== Epx – Eosinophil peroxidase, Mus musculus ==

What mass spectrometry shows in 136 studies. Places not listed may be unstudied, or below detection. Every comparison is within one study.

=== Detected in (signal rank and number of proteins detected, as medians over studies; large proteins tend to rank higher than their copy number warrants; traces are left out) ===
* lineage-negative bone marrow cells; rank 6 of 4000 (1 study)
* blood myeloid cells; rank 20 of 6000 (1 study)
* calvaria; rank 51 of 4600 (1 study)
* bone marrow; rank 51 of 2600 (5 studies, 39 to 810)
* preosteoclasts; rank 150 of 5600 (1 study)
* pelvis; rank 170 of 6100 (1 study)
* back skin dermis; rank 97 of 1900 (1 study)
* forearm bone; rank 190 of 6400 (1 study)
* intestinal dendritic cells; rank 80 of 580 (1 study)
* jejunum; rank 350 of 7600 (2 studies)
* ear dermis; rank 190 of 2000 (1 study)
* femur; rank 320 of 3700 (2 studies, 290 to 360)
* dendritic cells; rank 140 of 560 (1 study)
* cecal submucosal edema; rank 270 of 2100 (1 study)
* intestinal villus; rank 210 of 1000 (1 study)
* bone marrow inflammatory monocytes; rank 580 of 6700 (1 study)
* bone marrow neutrophils; rank 480 of 3400 (3 studies, 180 to 2700)
* intestinal crypt (Paneth cell-enriched); rank 260 of 1000 (1 study)
* colon (Mus musculus with Citrobacter rodentium); rank 580 of 4700 (1 study)
* synovial fluid cells; rank 610 of 3100 (1 study)
* ileum; rank 860 of 6100 (1 study)
* lung neutrophils; rank 730 of 4000 (2 studies, 80 to 1400)
* splenic red pulp macrophages; rank 1000 of 6400 (1 study)
* spleen; rank 1100 of 6800 (10 studies, middle half 630 to 1300)
* thymus; rank 1200 of 7900 (2 studies, 1000 to 1500)
* cecum; rank 960 of 4200 (1 study)
* liver-recruited macrophages; rank 1000 of 4600 (1 study)
* CD4+ T cells; rank 1300 of 7100 (4 studies, 330 to 2300)
* spinal cord macrophages; rank 1500 of 8400 (1 study)
* feces (microbial community with Mus musculus); rank 480 of 750 (1 study)
* stomach; rank 1700 of 7700 (1 study)
* lung tumor; rank 1500 of 5500 (1 study)
* subcutaneous white adipose tissue; rank 1700 of 6900 (2 studies, 870 to 2500)
* blood progenitor cells; rank 1800 of 8300 (1 study)
* lung; rank 1600 of 5700 (13 studies, middle half 1200 to 2500)
* Ba/F3 cells; rank 1500 of 4900 (1 study)
* proximal colon; rank 1700 of 5900 (1 study)
* monocytic MDSCs; rank 1000 of 1900 (1 study)
* forepaw; rank 990 of 1800 (1 study)
* adipose tissue; rank 1900 of 6500 (1 study)
* intestine; rank 2100 of 7600 (3 studies, 430 to 3200)
* LSK hematopoietic stem and progenitor cells; rank 940 of 1500 (1 study)
* colon; rank 1600 of 4400 (8 studies, middle half 1000 to 2000)
* bone marrow-derived dendritic cells; rank 1400 of 3200 (1 study)
* cecal contents (microbial community with Mus musculus); rank 1100 of 1800 (1 study)
* hematopoietic stem cells; rank 1800 of 5100 (2 studies, 640 to 2900)
* AML cells; rank 1900 of 5600 (1 study)
* T cells; rank 2000 of 6100 (1 study)
* peritoneal exudate cells; rank 1800 of 4700 (1 study)
* gastrocnemius muscle; rank 1300 of 2300 (2 studies, 840 to 1800)
* distal colon; rank 2300 of 6000 (1 study)
* soleus muscle; rank 2300 of 4500 (2 studies, 2100 to 2500)
* small intestine; rank 3000 of 6900 (1 study)
* epididymal white adipose tissue; rank 2500 of 4800 (3 studies, 2300 to 3200)
* sciatic nerve; rank 3100 of 7000 (3 studies, 1100 to 3400)
* skeletal muscle; rank 2400 of 4200 (4 studies, 1500 to 4600)
* muscle; rank 2300 of 3500 (1 study)
* subcutaneous adipose tissue; rank 3100 of 6200 (2 studies, 2100 to 4200)
* paw skin; rank 3300 of 6900 (2 studies, 3100 to 3600)
* liver; rank 3400 of 6500 (16 studies, middle half 2400 to 3700)
* CD8 T cells; rank 3500 of 6800 (4 studies, 2000 to 5200)
* peritoneal mast cells; rank 3000 of 4700 (1 study)
* bone marrow-derived macrophages; rank 3300 of 5600 (4 studies, 1600 to 4000)
* visceral adipose tissue; rank 3600 of 6400 (2 studies, 2000 to 5300)
* brown adipose tissue; rank 3400 of 5300 (2 studies, 1400 to 5400)
* microglia; rank 3700 of 6100 (4 studies, 3200 to 5700)
* glomerulus; rank 4000 of 6300 (1 study)
* gonadal white adipocytes; rank 4900 of 7600 (1 study)
* glomeruli; rank 5700 of 9700 (1 study)

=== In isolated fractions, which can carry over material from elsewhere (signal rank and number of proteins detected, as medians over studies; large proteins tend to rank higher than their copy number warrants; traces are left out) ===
* spleen, integral membranes; rank 120 of 2200 (1 study)
* pancreas, extracellular matrix-enriched fraction; rank 150 of 1200 (1 study)
* splenic dendritic cells, intracellular compartment; rank 170 of 1500 (1 study)
* lung, integral membranes; rank 220 of 2200 (1 study)
* liver, extracellular matrix; rank 270 of 2800 (1 study)
* intestine, integral membranes; rank 290 of 1900 (1 study)
* lung, extracellular vesicles; rank 940 of 3600 (1 study)

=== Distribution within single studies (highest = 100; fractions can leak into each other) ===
* intestinal villus 100, intestinal crypt (Paneth cell-enriched) 83, intestinal smooth muscle 21
* bone marrow 100, spleen 11, small intestine 11, stomach 6, down to lung 4
* sciatic nerve 100, paw skin 81, dorsal root ganglion 13

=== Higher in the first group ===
* DSS colitis day 10 vs healthy [decellularized extracellular matrix of colon from mice]: 2.4-fold (n=5)
* treated vs untreated [distal colon of mice]: 8.2-fold (n=8)
* 4 weeks high-fat diet then 4 weeks chow vs 8 weeks regular chow [epididymal visceral white adipose tissue of mice]: 4-fold (n=5)
* RDEB vs wild type, 3-4 weeks old [forepaws of mice]: 2-fold (n=3)
* medium from Atg7 knockout adipocytes vs medium from wild type adipocytes, both on high-fat diet [medium conditioned for 24 h by gonadal white adipose tissue adipocytes from high-fat-diet-fed mice]: 2.8-fold (n=4)
* Schistosoma mansoni infection (7 weeks) vs uninfected [paraffin-embedded ileum of female C57BL/6 mice]: 63-fold (n=3)
* 7 weeks vs 5 weeks after Schistosoma mansoni infection [paraffin-embedded ileum of female C57BL/6 mice]: 48-fold (n=3)
* wild-type Citrobacter rodentium infection vs uninfected [intestinal epithelial cells isolated from the colon of mice]: 2-fold (n=2)
* Slc6a6 (TauT) knockout vs wild type [Lin-negative leukemia stem cells sorted from spleens of leukemic mice]: 15-fold (n=5)
* CDAHFD vs regular chow [liver of mice]: 4.9-fold (n=6)
* CCl4 vs olive oil control [liver of male C57BL/6 mice]: 3.1-fold (n=3)
* hepatocyte Tsc1 knockout with RagA GTP vs wild type [livers of adult female mice after 24 h fasting]: 2.6-fold (n=4)
* advanced NASH (fibrotic) vs normal [liver of mice]: 2.8-fold (n=8)
* fast food-mimicking diet vs low-fat diet, both at 22 °C for 24 weeks [liver of adult male mice]: 1.7-fold (n=6)
* high-fat diet vs normal chow diet [liver of mice]: 6.6-fold (n=8)
* Nedd4-2 conditional knockout vs control, both on vehicle food [lungs of adult mice with doxycycline-inducible Nedd4-2 deletion in lung epithelial cells and littermate controls]: 7-fold (n=8)
* bleomycin vs saline, in Vcan heterozygous mice [lung tissue of mice]: 2-fold (n=3)
* Adh5 knockout vs wild type, both bleomycin-treated [lung of adult C57BL/6J mice]: 1.4-fold (n=3)
* monocytic MDSC vs TAM [purified monocytic myeloid-derived suppressor cells differentiated ex vivo from bone marrow of C57BL/6 mice vs ex vivo differentiated bone marrow-derived myeloid cells of C57BL/6 mice cultured in B16F0-MCSF conditioned medium]: 7.8-fold (n=3)
* treated vs untreated [proximal colon of mice]: 6.3-fold (n=8)
* Pkp2 conditional knockout vs control [right ventricle of mice]: 1.9-fold (n=5)
* 14-week-old vs 4-week-old females [sciatic nerve of C57BL/6J mice]: 1.8-fold (n=3)
* low-pain neuromas vs uninjured intact nerves [sciatic nerve tissue of adult mice]: 1.3-fold (n=6)
* 4 weeks vs 1 week of age [spleen of C57BL/6J mice]: 1.7-fold (n=10)

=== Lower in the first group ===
* GATA-2 -77 enhancer mutant vs wild type [FACS-sorted blood progenitor cells from mice]: 120-fold (n=3)
* NPLC0393 vs no NPLC0393, both with CCl4 [liver of male C57BL/6 mice]: 1.5-fold (n=3)
* 4 weeks vs 1 week of age [liver of C57BL/6J mice]: 3.3-fold (n=10)
* treadmill exercise training vs sedentary, both on a high-fat diet [liver of mice]: 3.3-fold (n=8)
* pirfenidone vs vehicle in Nedd4-2 conditional knockout mice [lungs of adult mice with doxycycline-inducible Nedd4-2 deletion in lung epithelial cells and littermate controls]: 6.2-fold (n=8)
* young plasma sEV injection vs PBS injection [spleen of 21-month-old male C57BL/6J mice]: 1.5-fold (n=4)
* high-fat diet vs control diet [subcutaneous white adipose tissue of adult male C57BL/6 mice]: 2.2-fold (n=6)
* high-fat diet in low responders vs control diet [subcutaneous white adipose tissue of adult male C57BL/6 mice]: 2.2-fold (n=5)
* cold (5 °C) vs thermoneutral (30 °C), 3 weeks [subcutaneous white adipose tissue of male C57BL/6J mice]: 2.1-fold (n=5)

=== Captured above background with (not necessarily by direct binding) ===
* TGM1 pull-down vs control pull-down [neutravidin pull-downs from mouse splenocytes]: quantified only in TGM1 (n=3)

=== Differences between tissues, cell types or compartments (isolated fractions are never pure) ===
* crypt region (Paneth cell-enriched) vs smooth muscle [laser-capture microdissected regions of mouse small intestine]: 3.5-fold higher (n=3)
* villi vs crypts, both pair-fed [Mus musculus]: 3.3-fold lower (n=7)
* kidney vs liver, ZT4 [Mus musculus nuclear extract]: 5.2-fold lower (n=3)
* kidney vs liver, ZT7 [Mus musculus nuclear extract]: 5.9-fold lower (n=3)
* lung vs liver, ZT7 [Mus musculus nuclear extract]: 1.5-fold higher (n=3)
* lung vs liver, ZT10 [Mus musculus nuclear extract]: 7.9-fold higher (n=3)